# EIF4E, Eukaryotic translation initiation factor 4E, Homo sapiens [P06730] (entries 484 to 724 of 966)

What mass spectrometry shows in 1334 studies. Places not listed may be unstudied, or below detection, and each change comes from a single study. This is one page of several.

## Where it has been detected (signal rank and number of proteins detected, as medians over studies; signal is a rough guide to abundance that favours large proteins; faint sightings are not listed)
cortical organoids — #1400 of 4800 (5 studies, 690 to 1500)
epithelial cells — #1100 of 2900 (1 study)
bone marrow mesenchymal stromal cells — #1400 of 4800 (2 studies, 1200 to 1600)
saliva — #700 of 1200 (1 study)
2102Ep cells — #1100 of 3200 (1 study)
ARPE-19 cells — #1600 of 6600 (2 studies, 700 to 2600)
OVSAHO cells — #1400 of 5000 (1 study)
HFFF2 cells — #1700 of 6700 (1 study)
induced hepatocytes — #1600 of 5900 (1 study)
brainstem organoids — #1100 of 3000 (1 study)
SiHa cells (Homo sapiens with Human papillomavirus type 16) — #1300 of 3900 (1 study)
primary hepatocytes — #1500 of 5400 (2 studies)
A549-ACE2 cells — #1500 of 5700 (3 studies, 840 to 2300)
pancreatic islets — #1400 of 4700 (3 studies, 880 to 1700)
OE19 cells — #1200 of 3200 (1 study)
bone marrow — #1300 of 3800 (2 studies, 860 to 1700)
Caki-1 cells — #1100 of 2800 (2 studies, 990 to 1200)
sensorimotor cortex — #1200 of 3200 (1 study)
SCC-25 cells — #1200 of 3300 (1 study)
HFF-1 cells (Homo sapiens with Human betaherpesvirus 5) — #1500 of 5100 (1 study)
hepatocyte spheroids — #1200 of 3200 (3 studies, 1100 to 1500)
triple-negative breast cancer cells — #990 of 2300 (1 study)
HPAF-II cells — #1100 of 2700 (3 studies, 380 to 1200)
MNT-1 cells — #1600 of 5800 (2 studies, 1000 to 2100)
colon submucosa/wall — #1100 of 3000 (1 study)
glioblastoma stem cells — #1200 of 3400 (1 study)
cancer cell lines — #1700 of 6900 (2 studies, 1600 to 1800)
PC-3 and PC-3M cells — #1100 of 2600 (1 study)
differentiated SH-SY5Y cells — #760 of 1300 (1 study)
fibroblasts (Homo sapiens with human cytomegalovirus) — #1700 of 6600 (1 study)
sputum — #900 of 1800 (1 study)
HFF-1 cells — #1400 of 4700 (4 studies, 410 to 2200)
HPDE cells — #1100 of 2500 (1 study)
iPSC-derived dopaminergic neurons — #2000 of 8800 (1 study)
A549-ACE2 cells (Homo sapiens with Severe acute respiratory syndrome coronavirus 2) — #1600 of 5700 (3 studies, 730 to 2300)
HaCaT cells (Homo sapiens with Human alphaherpesvirus 1) — #1600 of 5800 (1 study)
SUIT-2 cells — #1100 of 2500 (1 study)
Ewing sarcoma xenograft tumors (Homo sapiens with Mus musculus) — #1600 of 5600 (1 study)
cardiac fibroblasts — #1200 of 3200 (2 studies)
NCI-H660 cells — #2100 of 9500 (1 study)
tonsil — #1500 of 5000 (1 study)
bone marrow mesenchymal progenitor cells — #1300 of 3500 (1 study)
LGG275 astrocytoma cells — #1600 of 5300 (1 study)
cerebral cortex — #1600 of 5500 (4 studies, 1200 to 2000)
SK-N-SH cells (Homo sapiens with Severe acute respiratory syndrome coronavirus 2) — #1500 of 4600 (1 study)
esophageal epithelium — #1100 of 2500 (1 study)
pheochromocytoma cells — #1300 of 3600 (1 study)
H226 cells — #1200 of 3100 (1 study)
MO3.13 cells — #1100 of 2400 (2 studies, 1000 to 1100)
germinal vesicle oocytes — #1700 of 6000 (1 study)
retina — #1400 of 4100 (2 studies, 1000 to 1700)
synovial membrane — #1800 of 7000 (1 study)
skin — #1300 of 3600 (8 studies, middle half 990 to 1700)
epidermis — #1000 of 2200 (2 studies, 880 to 1200)
RD cells (Homo sapiens with Enterovirus A71) — #1100 of 2600 (1 study)
heart — #1300 of 3500 (4 studies, 560 to 2800)
colon goblet cells — #1800 of 6800 (1 study)
monocytes (Homo sapiens with Zika virus) — #1200 of 2800 (1 study)
dermal microvascular endothelial cells — #1800 of 6700 (2 studies, 1200 to 2400)
NCI-H838 cells — #1200 of 3100 (1 study)
maternal-fetal contact region — #770 of 1200 (1 study)
middle temporal gyrus — #1300 of 3200 (1 study)
lung tumor — #1500 of 4700 (5 studies, 1100 to 2700)
ventricular zone — #1100 of 2600 (1 study)
mesenchymal stem cells — #1500 of 4800 (4 studies, 1100 to 3400)
subcutaneous adipose tissue — #1500 of 4800 (2 studies, 1200 to 1800)
SaOS-2 cells — #1600 of 5400 (2 studies, 1300 to 2000)
HaCaT cells — #1400 of 3900 (7 studies, 980 to 1700)
KCNR cells — #2100 of 8700 (1 study)
acute myeloid leukemia cells — #1500 of 4300 (1 study)
ascending colon — #1100 of 2300 (1 study)
ABC-1 cells — #1300 of 3300 (1 study)
H292 cells — #920 of 1700 (1 study)
SNU-C5 cells (Homo sapiens with Escherichia coli) — #2200 of 9100 (1 study)
1BR3-hTERT cells — #1900 of 7400 (1 study)
metastatic tumor — #1000 of 2100 (1 study)
HepaRG cells — #1100 of 2200 (2 studies, 930 to 1200)
colorectal tumor — #1400 of 4000 (5 studies, 1400 to 1800)
GAMG cells — #1900 of 7000 (2 studies, 1000 to 2700)
SNU-C5 cells — #2000 of 8000 (1 study)
BT12 cells — #1100 of 2400 (1 study)
osteosarcoma cells — #1900 of 7100 (1 study)
EA.hy926 cells — #2000 of 7900 (2 studies, 1300 to 2800)
UMRC-2 cells — #1100 of 2400 (1 study)
skin mast cells — #1200 of 2900 (1 study)
jejunal mucosa — #1800 of 6400 (1 study)
foreskin fibroblasts — #1200 of 3000 (3 studies, 710 to 2400)
HFF-1 cells (Homo sapiens with Monkeypox virus) — #1300 of 3000 (1 study)
peripheral blood mononuclear cells — #1800 of 5900 (5 studies, 900 to 2500)
gingival crevicular fluid (Homo sapiens with microbial community) — #1100 of 2500 (1 study)
CFPAC-1 cells — #1100 of 2300 (1 study)
trophectoderm stem cells — #1300 of 3000 (1 study)
blood platelets — #1200 of 2600 (4 studies, 740 to 1900)
iPS cells — #1400 of 3800 (4 studies, 1300 to 1700)
skeletal muscle myotubes — #1300 of 3400 (2 studies, 1100 to 1600)
neutrophils — #1300 of 3000 (4 studies, 1100 to 1900)
soleus muscle — #1600 of 4700 (2 studies, 1100 to 2100)
telencephalic organoids — #1800 of 5900 (1 study)
podocytes — #1200 of 2700 (2 studies)
colorectal adenoma — #1700 of 5200 (2 studies, 1500 to 1800)
mesangial cells — #1900 of 6800 (1 study)
bone marrow plasma cells — #1600 of 4900 (2 studies, 890 to 2400)
LNCaP AI cells — #1900 of 6700 (1 study)
olfactory mucosa — #1400 of 3300 (1 study)
glioblastoma primary cells — #1300 of 3200 (1 study)
type 2 skeletal muscle fibers — #1000 of 1900 (1 study)
H9 embryonic stem cells — #1600 of 4600 (1 study)
sperm — #1600 of 4500 (6 studies, 1400 to 2200)
iPSC-derived neural cells — #2100 of 8300 (1 study)
SK-MEL-239 cells — #1600 of 4700 (1 study)
monocytes — #1300 of 2900 (4 studies, 1100 to 1400)
colon — #1600 of 4400 (7 studies, 1000 to 2200)
adipocytes — #1400 of 3700 (2 studies, 1100 to 1800)
MCF7 and T47D cells — #2000 of 7400 (1 study)
hepatic progenitor cells — #1400 of 3400 (1 study)
synovial fibroblasts — #1800 of 6000 (1 study)
epidermal keratinocytes — #1200 of 2500 (2 studies, 540 to 1800)
macrophages — #1500 of 3900 (1 study)
iPSC-derived astrocytes (Homo sapiens with JC polyomavirus) — #2100 of 7600 (1 study)
HSMM-C3 cells — #1500 of 4100 (1 study)
paraganglioma — #1400 of 3500 (1 study)
iPSC-derived astrocytes — #2000 of 6800 (4 studies, 1000 to 4300)
MOLT-4 cells — #1800 of 5600 (2 studies, 780 to 2800)
lymphoblastoid cells — #1500 of 3600 (2 studies, 1100 to 1800)
bone marrow leukemic blasts — #1100 of 2200 (1 study)
SU-DIPGXIII cells — #1200 of 2600 (1 study)
ovary — #1500 of 3600 (2 studies, 1200 to 1800)
adipose tissue mast cells — #1300 of 3000 (1 study)
A431/CCKBR cells — #1400 of 3500 (1 study)
pancreatic cancer cell lines — #1400 of 3500 (1 study)
NCI-H1568 cells — #2100 of 7200 (1 study)
UPMM3 cells — #1400 of 3200 (1 study)
cervical squamous cell carcinoma cells — #1900 of 6300 (1 study)
dorsolateral prefrontal cortex — #1300 of 2800 (1 study)
kidney — #1400 of 3100 (6 studies, 1100 to 1900)
H4 cells — #1800 of 5100 (1 study)
giant cell tumor of bone cells — #2100 of 7000 (1 study)
HSC-6 cells — #1400 of 3200 (1 study)
UPMD2 cells — #1400 of 3200 (1 study)
gingival fibroblasts (Homo sapiens with Human alphaherpesvirus 1) — #1800 of 5200 (1 study)
WPMY-1 cells — #1400 of 3100 (1 study)
92-1 cells — #1300 of 2900 (1 study)
MEL202 R625G-DEG cells — #2200 of 7900 (1 study)
colon mucosa — #1500 of 3700 (4 studies, 990 to 2000)
dentate gyrus — #1700 of 4900 (1 study)
breast — #1900 of 5900 (3 studies, 1200 to 2300)
Hs 578T cells — #1900 of 5600 (2 studies, 1500 to 2300)
CD8+ T cell clones — #1300 of 2800 (1 study)
iPSC-derived endothelial cells — #2100 of 6700 (1 study)
BPH1 cells — #1000 of 1600 (1 study)
carotid atherosclerotic plaque — #1400 of 3000 (2 studies, 920 to 1800)
circulating osteoprogenitor cells — #1300 of 2900 (1 study)
A549 cells (Homo sapiens with Severe acute respiratory syndrome coronavirus 2) — #1600 of 4100 (4 studies, 970 to 2300)
MKN cells — #1200 of 2200 (1 study)
VM-Cub-1 cells — #1200 of 2400 (1 study)
CD34+ bone marrow cells — #1600 of 4100 (1 study)
jejunal enterocytes — #2000 of 6200 (1 study)
exocrine pancreas parenchyma — #1200 of 2500 (1 study)
Huh7 cells (Homo sapiens with MERS coronavirus) — #2100 of 6900 (1 study)
aortic valve — #1600 of 3800 (1 study)
skeletal muscle — #1300 of 2600 (12 studies, middle half 1100 to 1500)
1411H cells — #1200 of 2100 (1 study)
NUGC cells — #1200 of 2200 (1 study)
NCI-H292 cells — #1100 of 2000 (1 study)
RC-K8 cells — #2300 of 7800 (1 study)
skeletal muscle fibers — #1100 of 2000 (3 studies, 1100 to 1500)
CD4+CCR6+ T cells — #1800 of 5000 (1 study)
brain — #1800 of 4900 (4 studies, 1500 to 2300)
skull — #1700 of 4200 (2 studies, 1600 to 1700)
urine — #1200 of 2300 (1 study)
NUGC-4 cells — #1200 of 2300 (1 study)
cerebellum — #1600 of 3700 (4 studies, 1200 to 1800)
Hs 766T cells — #1400 of 2700 (1 study)
Purkinje cells — #1500 of 3400 (1 study)
glioblastoma tumor — #1500 of 3100 (1 study)
air-liquid interface bronchial epithelial cultures (Homo sapiens with Rhinovirus C) — #1100 of 1900 (1 study)
retinal pigment epithelium — #2200 of 7100 (1 study)
UPMM2 cells — #1400 of 3000 (1 study)
mammary xenograft tumor (Homo sapiens with Mus musculus) — #2400 of 8100 (1 study)
C-28/I2 cells — #1600 of 3800 (1 study)
MKN45 cells — #1300 of 2400 (1 study)
transplanted colon organoids — #1800 of 4700 (1 study)
brainstem — #1700 of 4000 (1 study)
LNCaP-abl cells — #1100 of 1900 (1 study)
COR-L24 cells — #2400 of 8500 (1 study)
olfactory neuroepithelial cells — #1400 of 2900 (1 study)
liver — #1800 of 4800 (17 studies, middle half 1600 to 2000)
H1792 cells — #1400 of 2900 (1 study)
sonicate fluid — #1400 of 2700 (1 study)
hippocampus — #1700 of 4100 (2 studies, 1500 to 2000)
kidney tubules — #1900 of 5000 (1 study)
CHP-212 cells — #1200 of 1900 (1 study)
amygdala — #1100 of 1700 (1 study)
iPSC-derived retinal pigment epithelium — #2300 of 7600 (1 study)
iPSC-derived cardioids — #1800 of 4600 (1 study)
HFE145 cells — #1300 of 2400 (1 study)
HFFF-TERT fibroblasts (Homo sapiens with Human betaherpesvirus 5) — #2300 of 7000 (2 studies, 1500 to 3000)
high-grade glioma — #1800 of 4600 (1 study)
AC16 cells (Homo sapiens with Severe acute respiratory syndrome coronavirus 2) — #1800 of 4400 (1 study)
umbilical cord blood — #1300 of 2200 (1 study)
KBM-7 cells — #2400 of 7500 (1 study)
adrenal gland — #2200 of 6300 (3 studies, 860 to 3600)
prostate — #1400 of 2500 (3 studies, 1200 to 2000)
ovarian carcinoma — #1800 of 4400 (1 study)
heart left ventricle — #2000 of 5500 (3 studies, 1800 to 2400)
endothelial cells — #1800 of 4300 (1 study)
Tig120 fibroblasts — #1600 of 3500 (1 study)
type 1 skeletal muscle fibers — #1200 of 1900 (1 study)
white matter — #1700 of 3600 (3 studies, 1100 to 2400)
T2 cells — #1900 of 4700 (1 study)
U1 cells (Homo sapiens with Human immunodeficiency virus 1) — #2200 of 6400 (1 study)
3D bone model — #1600 of 3300 (1 study)
hepatocytes — #1800 of 4100 (7 studies, 1100 to 2400)
PL45 cells — #1400 of 2500 (1 study)
meningioma — #1300 of 2100 (1 study)
VL-17A cells — #2200 of 6100 (1 study)
CHME3 cells — #1700 of 3800 (1 study)
KYSE-270 cells — #2600 of 8300 (1 study)
left ventricle — #2000 of 5000 (5 studies, 1600 to 2200)
lymph node — #1300 of 2000 (1 study)
thyroid — #1200 of 1900 (1 study)
ReN-derived astrocytes — #1400 of 2300 (1 study)
ovarian clear cell carcinoma cells — #2200 of 6100 (1 study)
left atrium — #2100 of 5300 (1 study)
MD55A3 cells — #2500 of 7700 (1 study)
ileum — #1700 of 3500 (1 study)
RMG-1 cells — #1400 of 2500 (1 study)
substantia nigra — #2000 of 5000 (2 studies, 2000 to 2100)
RERF-LC-KJ cells — #1600 of 3300 (1 study)
kidney cortex — #2000 of 4600 (2 studies, 1800 to 2200)
testis — #2200 of 5700 (1 study)
uterine fluid — #1400 of 2400 (1 study)
MRC-5 cells — #2000 of 4700 (2 studies, 790 to 3200)
bone marrow stromal stem cells — #1800 of 3700 (1 study)
blood neutrophils — #1900 of 4000 (6 studies, 1500 to 2200)
iPSC-derived podocytes — #1700 of 3400 (1 study)
meninges — #1600 of 3100 (1 study)
interventricular septum — #2200 of 5400 (1 study)
amniotic fluid cells — #1500 of 2700 (1 study)
OMM2.3 cells — #1700 of 3300 (1 study)
urothelial tumoroids — #1800 of 3800 (1 study)